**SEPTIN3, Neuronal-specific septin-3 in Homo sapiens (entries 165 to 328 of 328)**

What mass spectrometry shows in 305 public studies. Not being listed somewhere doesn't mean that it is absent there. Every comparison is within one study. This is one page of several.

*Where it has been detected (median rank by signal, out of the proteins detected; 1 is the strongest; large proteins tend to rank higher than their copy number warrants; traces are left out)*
• MEL202 R625G-DEG cells	no. 4700 of 7900 (1 study)
• 2-cell embryo	no. 4200 of 6100 (1 study)
• Huh7 cells	no. 5100 of 9000 (2 studies, 4900 to 5400)
• Ramos cells	no. 4400 of 6600 (1 study)
• Flp-In 293 cells	no. 4900 of 7700 (1 study)
• hESC-derived organoids	no. 4900 of 7200 (1 study)
• T-REx-293 cells	no. 5500 of 8900 (1 study)
• Calu-3 cells (Homo sapiens with Severe acute respiratory syndrome coronavirus 2)	no. 5200 of 7400 (1 study)
• SNU-C5 cells	no. 5400 of 8000 (1 study)
• SNU-C5 cells (Homo sapiens with Escherichia coli)	no. 5700 of 9100 (1 study)
• HAP1 cells	no. 5600 of 8600 (3 studies, 4700 to 5700)
• PANC-1 cells	no. 5500 of 8400 (1 study)
• A375 cells	no. 5800 of 9000 (1 study)
• SK-MEL-2 cells	no. 5500 of 8000 (1 study)
• colorectal tumor	no. 6200 of 10000 (1 study)
• JJN-3 cells	no. 5800 of 8400 (1 study)
• head and neck squamous cell carcinoma tumor	no. 6200 of 9200 (1 study)
• MDA-MB-231 cells	no. 6500 of 9400 (1 study)

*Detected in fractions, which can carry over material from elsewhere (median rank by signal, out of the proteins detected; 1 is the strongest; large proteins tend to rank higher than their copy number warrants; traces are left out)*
• angular gyrus, Sarkosyl-soluble fraction	no. 170 of 4000 (1 study)
• brain, total lysate	no. 110 of 1100 (1 study)
• cerebral cortex, synaptoneurosomes	no. 350 of 5400 (1 study)
• fetal cortex cerebroids, soluble ECM fraction	no. 260 of 2800 (1 study)
• frontal cortex, aggregate-depleted supernatant	no. 200 of 1500 (1 study)
• brain, extracellular vesicles	no. 260 of 2400 (2 studies)
• brain, sarkosyl-insoluble fraction	no. 270 of 2500 (1 study)
• fetal cortex cerebroids, cellular CHAPS-soluble fraction	no. 290 of 2700 (1 study)
• brain white matter, myelin	no. 440 of 4600 (1 study)
• white matter, extracellular vesicles	no. 390 of 3500 (1 study)
• frontal cortex, high-speed pellet	no. 250 of 1100 (1 study)
• middle frontal gyrus, membranes	no. 350 of 1700 (1 study)
• spinal cord, synaptoneurosomes	no. 660 of 5500 (1 study)
• iPSC-derived cortical neurons, insoluble fraction	no. 520 of 3200 (1 study)
• Brodmann area 39 cortex, sarkosyl-insoluble fraction	no. 320 of 1200 (1 study)
• fetal cortex cerebroids, insoluble extracellular matrix fraction	no. 490 of 2500 (1 study)
• frontal cortex, sarkosyl-insoluble fraction	no. 530 of 2100 (1 study)
• cerebral cortex, microvessels	no. 1100 of 6100 (1 study)
• iPSC-derived motor neurons, synaptosomes	no. 900 of 3300 (1 study)
• hippocampus, RIPA buffer extract	no. 1100 of 4200 (1 study)
• HBEC34-KT cells, culture medium	no. 1300 of 5000 (1 study)
• angular gyrus, sarkosyl-insoluble fraction	no. 1800 of 7500 (1 study)

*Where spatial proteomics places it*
• plasma membrane (UniProt gives cytoplasm and cytoskeleton)	U2OS cells, HEK293 cells
• cytosol	SGBS preadipocytes

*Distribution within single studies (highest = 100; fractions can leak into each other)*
• HCC1187 cells 100, HCC1569 cells 90, HCC70 cells 74, HCC1937 cells 29, down to SK-BR-3 cells 18
• MDA-MB-157 cells 100, SUM149PT cells 38, HCC1143 cells 38, BT-20 cells 30, down to CAL-51 cells 18
• SUM185PE cells 100, HCC2157 cells 79, HCC1599 cells 69, MDA-MB-453 cells 55, down to MDA-MB-231 cells 34
• cortical neurons 100, neural progenitor cells 8
• embryoid bodies 100, induced pluripotent stem cells 74, foreskin fibroblasts 20
• induced pluripotent stem cells 100, RKO cells 78, HT-29 cells 11
• embryoid bodies 100, embryonic stem cells 81, foreskin fibroblasts 38
• embryonic stem cells 100, embryoid bodies 58, foreskin fibroblasts 49
• COR-L24 cells 100, KYSE-270 cells 23, TT cells 14, SU.86.86 cells 2
• spinal cord 100, cerebral cortex 88, cerebellar cortex 83, subplate 76, down to medial ganglionic eminence 37
• Jurkat cells 100, SK-MEL-2 cells 30, LPS141 cells 25, MCF7 cells 14, down to SK-MEL-147 cells 6
• Panc 10.05 cells 100, AsPC-1 cells 90, HPAC cells 20, PANC-1 cells 15, down to MIA PaCa-2 cells 2
• CaOV3 cells 100, KURAMOCHI cells 52, A2780 cells 34, OVSAHO cells 23
• fractions of neural stem cells: whole 100, cytosol 100, nucleus 29

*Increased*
• 22Rv1 prostate cancer cells vs benign RWPE-1 cells, both in MEM, in human 22Rv1 prostate cancer cells vs human RWPE-1 benign prostate epithelial cells: quantified only in 22Rv1 (n=3)
• day 25 vs day 0 of differentiation, in human cerebral organoids derived from stem cells: 1.4x (n=4)
• day 43 vs day 0 of differentiation, in human cerebral organoids derived from stem cells: 2x (n=4)
• day 70 vs day 0 of differentiation, in human cerebral organoids derived from stem cells: 3.4x (n=4)
• day 120 vs day 0 of differentiation, in human cerebral organoids derived from stem cells: 3.7x (n=4)
• neurons vs neural progenitor cells, in cortical neurons differentiated from human induced pluripotent stem cells vs neural progenitor cells differentiated from human induced pluripotent stem cells: 12x (n=6)
• cortical organoids (IDMA medium) vs undifferentiated iPSCs, in 10-week cortical organoids differentiated from human induced pluripotent stem cells vs human induced pluripotent stem cells (UCLiOO017-A-1 line): 39x (n=3)
• cortical organoids (BrainPhys medium) vs undifferentiated iPSCs, in 10-week cortical organoids differentiated from human induced pluripotent stem cells vs human induced pluripotent stem cells (UCLiOO017-A-1 line): 43x (n=3)
• conversion into adipocyte-like cells vs non-converted fibroblasts, in normal human dermal fibroblasts cultured in vitro: quantified only in Adipocyte-like (n=6)
• 14 days of differentiation (PBS) vs undifferentiated, in human neural stem cells differentiated in culture for 14 days vs human neural stem cells in culture: 6x (n=3)
• 120 days of differentiation vs undifferentiated stem cells, in human neocortex-derived neuroepithelial stem cell cultures: 11x (n=2)
• embryoid bodies vs iPSCs, in embryoid bodies differentiated from human hi12 iPSCs vs human hi12 induced pluripotent stem cells: 1.3x (n=3)
• 5 µM FRB44 vs untreated, in patient-derived GNS166 glioma stem cells cultured as adherent neural stem cell cultures: 2.1x (n=4)
• YRDC knockdown vs control knockdown, both in high threonine medium, in human GSC456 glioblastoma stem cells: 1.8x (n=4)
• NUP58 hypomorphic mutant clones vs empty vector control, both early passage, in human HAP1 cells: 1.4x (n=3)
• COX6B1 knockout vs wild type, in human HEK293 cells: 1.9x (n=3)
• ATP5F1B knockout vs wild type, in human HEK293 cells: 1.6x (n=3)
• SDHA knockout vs control, in human HEK293 cells: 2.7x (n=3)
• MG132 vs DMSO in cysteine-free medium, in human HEK293T cells: 2.3x (n=4)
• Ngn2-induced neurons (18 days) vs hiPSCs, in human hiPSC-derived Ngn2-induced neurons vs human hiPSCs: 22x (n=2)
• day 2 vs day 0 of neuronal differentiation, in H9 human embryonic stem cells differentiating into induced neurons by NGN2 induction: 1.5x (n=2)
• day 4 vs day 0 of neuronal differentiation, in H9 human embryonic stem cells differentiating into induced neurons by NGN2 induction: 1.4x (n=2)
• day 6 vs day 0 of neuronal differentiation, in H9 human embryonic stem cells differentiating into induced neurons by NGN2 induction: 2.1x (n=2)
• day 8 vs day 0 of neuronal differentiation, in H9 human embryonic stem cells differentiating into induced neurons by NGN2 induction: 3.4x (n=2); this study has 2 more such comparisons
• 9 days of differentiation vs undifferentiated iPSCs, in human iPSC-derived NGN2-induced glial-free excitatory neurons (igNeurons) differentiated from iPSCs: 12x (n=3)
• day 40 neurons vs undifferentiated iPSCs, in human iPSC-derived NGN2-induced glial-free excitatory neurons (igNeurons) differentiated from iPSCs: 19x (n=3)
• day 7 of neuronal induction vs undifferentiated iPSCs, in human iPSC-derived cells carrying doxycycline-inducible NGN2, cultured feeder-free: 12x (n=3)
• day 14 of neuronal induction vs undifferentiated iPSCs, in human iPSC-derived cells carrying doxycycline-inducible NGN2, cultured feeder-free: 20x (n=3)
• iPSC 201B7 vs parental dermal fibroblasts, in human induced pluripotent stem cells 201B7 vs human dermal fibroblasts HDF1388 in culture: quantified only in iPSC (n=3)
• day 3 of neuronal differentiation vs undifferentiated iPSCs, in human KOLF2.1J iPSCs differentiated into neurons in culture: 2.2x (n=5)
• day 7 of neuronal differentiation vs undifferentiated iPSCs, in human KOLF2.1J iPSCs differentiated into neurons in culture: 10x (n=5)
• day 10 of neuronal differentiation vs undifferentiated iPSCs, in human KOLF2.1J iPSCs differentiated into neurons in culture: 17x (n=5)
• day 14 of neuronal differentiation vs undifferentiated iPSCs, in human KOLF2.1J iPSCs differentiated into neurons in culture: 25x (n=5); this study has 2 more such comparisons
• day 5 vs day 0 of doxycycline-induced NGN3 differentiation, in human NGN3-inducible iPSC-derived neurons (NGN3m line) differentiated in culture: 2.2x (n=3)
• day 5 vs day 3 of doxycycline-induced NGN3 differentiation, in human NGN3-inducible iPSC-derived neurons (NGN3m line) differentiated in culture: 2.7x (n=3)
• day 34 vs day 22 of differentiation, in kidney organoids differentiated from human induced pluripotent stem cells: 1.5x (n=3)
• LNCaP prostate cancer cells vs benign RWPE-1 cells, both in MEM, in human LNCaP prostate cancer cells vs human RWPE-1 benign prostate epithelial cells: quantified only in LNCaP (n=3)
• day 15 of differentiation vs day 0, wild type, in human LUHMES cells differentiated towards neurons in culture: quantified only in WT day 15 (n=3)
• differentiation time point 10 vs time point 1, in human iPSC-derived patterned motor neurons: 6.1x (n=2)
• neural progenitor cells vs pluripotent stem cells, in neural progenitor cells differentiated from human induced pluripotent stem cells vs human induced pluripotent stem cells: quantified only in NPC (n=6)
• 3D neurosphere culture vs 2D monolayer culture, in iPSC-derived neural stem cells from human donors: 1.9x (n=5)
• day 21 neural stem cells vs day 0 iPSCs, in 3D neural stem cell spheroids derived from human SBAD2 iPSCs by neural induction vs human SBAD2 induced pluripotent stem cells: quantified only in D21 control (n=5)
• EZH2 inhibitor vs DMSO, in human OCI-Ly18 diffuse large B cell lymphoma cells: quantified only in EZH2 inhibitor (n=4)
• DOT1L inhibitor plus EZH2 inhibitor vs DMSO, in human OCI-Ly18 diffuse large B cell lymphoma cells: quantified only in Combination (n=4)
• RMC-7977 (168 h) vs DMSO, in human PANC-1 pancreatic cancer cells: 1.7x (n=3)
• day 3 vs day 0 of neuronal induction, 2D culture, in human ReNcell neural stem cells differentiated into neurons: 4.6x (n=2)
• day 8 vs day 0 of neuronal induction, 2D culture, in human ReNcell neural stem cells differentiated into neurons: 11x (n=2)
• day 18 vs day 0 of neuronal induction, 2D culture, in human ReNcell neural stem cells differentiated into neurons: 17x (n=2)
• day 3 vs day 0 of neuronal induction, 3D culture, in human ReNcell neural stem cells differentiated into neurons: 4.5x (n=2); this study has 2 more such comparisons
• differentiated vs undifferentiated, wild type, in human SH-SY5Y neuroblastoma cells: 8.8x (n=3)
• 8 days vs 0 min of differentiation, in human pluripotent stem cells differentiating into cerebral organoids: 1.5x (n=4)
• doxycycline-induced EWSR1-FLI1 knockdown vs untreated, in human TC-32 Ewing sarcoma cells with doxycycline-inducible EWSR1-FLI1 shRNA: 1.6x (n=3)
• day 60 vs day 40, in intact dorsal forebrain-enriched telencephalic organoids grown from human H9 embryonic stem cells: 1.3x (n=3)
• temozolomide for 3 days vs untreated, in human U251 glioblastoma cells under continuous temozolomide treatment: 2.1x (n=5)
• temozolomide for 6 days vs untreated, in human U251 glioblastoma cells under continuous temozolomide treatment: 2x (n=5)
• temozolomide for 10 days vs untreated, in human U251 glioblastoma cells under continuous temozolomide treatment: 1.7x (n=5)
• temozolomide for 13 days vs untreated, in human U251 glioblastoma cells under continuous temozolomide treatment: 1.7x (n=5)
• CPSF6 knockdown vs non-silencing control, both at 32 °C, in human U-2 OS osteosarcoma cells: 1.6x (n=4)

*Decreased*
• riboflavin-deficient vs 1 µM riboflavin medium, 144 h, in human A375 melanoma cells: quantified only in riboflavin 144 h (n=5)
• schizophrenia patient-derived vs healthy control-derived, in cerebral organoids (35-40 days in vitro) differentiated from human induced pluripotent stem cells: 1.6x (n=8)
• embryoid body differentiation vs undifferentiated stem cells, in embryoid bodies differentiated from human HS980 embryonic stem cells vs human HS980 embryonic stem cells: 1.7x (n=3)
• auxin-induced UPF1 depletion (18 h) vs DMSO, in human HCT116 cells with auxin-inducible degron-tagged UPF1: 1.6x (n=5)
• chronic heat stress 39 °C for 1 day vs 37 °C, wild type, in human HEK293T cells: 1.5x (n=3)
• NDUFS2 knockout vs wild type, in human HEK293T cells: 1.5x (n=3)
• miR-34a vs negative control siRNA, in human HEK293T cells: 1.4x (n=5)
• abasic-modified miR-34a vs negative control siRNA, in human HEK293T cells: 1.4x (n=5)
• 10 µM DUBTAC A1 (48 h) vs DMSO, in human Huh7 cells: 1.7x (n=3)
• induced hepatocytes vs iPSCs, both control, in induced hepatocytes differentiated from human iPSCs in culture vs human induced pluripotent stem cells: quantified only in iPSC control (n=5)
• TNFα and IL-1β stimulation (14 days) vs unstimulated, in small extracellular vesicles from the supernatant of human iPSC-derived astrocytes: 2.1x (n=5)
• day 60 vs day 5 of maturation, cTnC D65A mutant, in human iPSC-derived cardiomyocytes: quantified only in D65A day 5 (n=3)
• day 17 of differentiation vs day 0, in human induced pluripotent stem cells differentiated into keratinocytes in culture: 2.7x (n=5)
• IFNγ plus LPS vs IL-4 (48 h), in macrophages differentiated from human induced pluripotent stem cells: 2.9x (n=3)
• imatinib-resistant ImR vs parental K562, both drug-free, in human K562 chronic myeloid leukemia cells and their imatinib-resistant derivative ImR: 1.6x (n=4)
• day 59 duct-like organoids vs day 13 pancreatic progenitors, in pancreatic cells differentiated in vitro from human embryonic stem cell line HUES8: 2.4x (n=3)
• 48 h after enzymatic dissociation vs undissociated monolayer, in human induced pluripotent stem cell-derived retinal pigment epithelium monolayers: 1.6x (n=3)
• differentiation for 10 days vs undifferentiated, wild type, in human SH-SY5Y neuroblastoma cells: 1.5x (n=3)
• 500 nM decitabine vs untreated, in human SKOV3-IP1 ovarian cancer cells: 3.6x (n=3)
• SW620 vs SW480 cells, in human SW620 colorectal adenocarcinoma cells vs human SW480 colorectal adenocarcinoma cells: 1.6x (n=3)
• prostratin vs untreated, in human U1 promonocytic cells latently infected with HIV-1: 1.5x (n=3)
• TA shRNA knockdown vs wild type (10 days), in human WaGa Merkel cell carcinoma cells: 1.8x (n=3)

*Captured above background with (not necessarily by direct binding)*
• RAF1 catalytic domain-TurboID vs GFP-TurboID, both in full medium, in streptavidin pull-downs of biotinylated proteins from human cells with doxycycline-inducible TurboID fusions: 2.2x (n=3)
• anti-IGF2BP3 pull-down vs control IgG, DMSO vehicle, in anti-IGF2BP3 or control IgG immunoprecipitates from human HCT116 cells: quantified only in IGF2BP3 DMSO (n=3)
• anti-IGF2BP3 pull-down vs control IgG, tunicamycin, in anti-IGF2BP3 or control IgG immunoprecipitates from human HCT116 cells: quantified only in IGF2BP3 tunicamycin (n=3)
• EGFP-SEPT6 with RID-CA pull-down vs empty vector control, in anti-EGFP pull-downs from human HEK293T cells: quantified only in SEPT6 + RID-CA (n=3)
• EGFP-SEPT6 with RID-WT pull-down vs empty vector control, in anti-EGFP pull-downs from human HEK293T cells: quantified only in SEPT6 + RID-WT (n=3)
• EGFP-SEPT6-4KR with RID-WT pull-down vs empty vector control, in anti-EGFP pull-downs from human HEK293T cells: quantified only in SEPT6-4KR + RID-WT (n=3)
• endocytosed biotinylated capture vs control capture, hypoxia, in streptavidin pull-downs from patient-derived glioblastoma culture U3017MG: quantified only in Endocytosed hypoxia (n=3)

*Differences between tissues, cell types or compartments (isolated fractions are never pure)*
• density fraction 7 (mitochondria-enriched EVs) vs fraction 4 (endo-lysosomal-enriched EVs), in extracellular vesicles isolated by density gradient from postmortem brain tissue of individuals with Alzheimer's disease: 1.8x lower (n=8)
• density fraction 8 vs fraction 1, in extracellular vesicles isolated by density gradient from postmortem brain tissue of individuals with Alzheimer's disease: 1.9x lower (n=5)
• isolated cerebral vessels vs bulk cortical tissue, in cortical brain tissue of healthy adult humans: 13x lower (n=4)
• DCX-YFP high vs DCX-YFP negative cells, time point 1, in FACS-sorted cells from human cerebral organoids carrying a DCX-YFP reporter: 34x higher (n=3)
• DCX-YFP positive vs negative cells, time point 2, in FACS-sorted cells from human cerebral organoids carrying a DCX-YFP reporter: 13x higher (n=3)
• cortical plate vs ventricular zone, in microdissected layers of human developing neocortex: 4.3x higher (n=4, technical repeats)
• fibroblasts vs iPSCs, in Homo sapiens: 3.6x lower (n=3)
• foreskin fibroblasts vs H9 embryonic stem cells, in Homo sapiens: 2.1x lower (n=3)
• foreskin fibroblasts vs HS980 embryonic stem cells, in Homo sapiens: 2x lower (n=3)
• microsomes vs cell lysate, in human HEK293T cells expressing cleavable epitope-tagged REEP5: 1.4x lower (n=3)
• HT-29 cells vs iPSCs, in Homo sapiens: 9.3x lower (n=3)
• KURAMOCHI vs OVSAHO cells, in Homo sapiens: 2.2x higher (n=6)
• KURAMOCHI vs CAOV3 cells, in Homo sapiens: 1.8x lower (n=6)
• nucleus vs whole cell input, in human neural stem cells: 2.7x lower (n=4)
• nucleus vs cytosol, in human neural stem cells: 3x lower (n=4)
• hSYN1::dTomato+ neurons vs SOX2::EGFP+ progenitors at day 40, in Homo sapiens: 2.4x higher (n=3)
• hSYN1::dTomato+ neurons vs SOX2::EGFP+ progenitors at day 60, in Homo sapiens: 2x higher (n=3)
• hSYN1::dTomato+ neurons vs SOX2::EGFP+ progenitors at day 90, in Homo sapiens: 1.5x higher (n=3)
• hSYN1::dTomato+ neurons vs SOX2::EGFP+ progenitors at day 120, in Homo sapiens: 1.6x higher (n=3)
• islets vs exocrine tissue, non-pregnant, in Homo sapiens: 8.3x higher (n=6)
• white matter vs cortex in control brain, in laser-microdissected formalin-fixed post-mortem human brain tissue: 3.4x lower (n=3)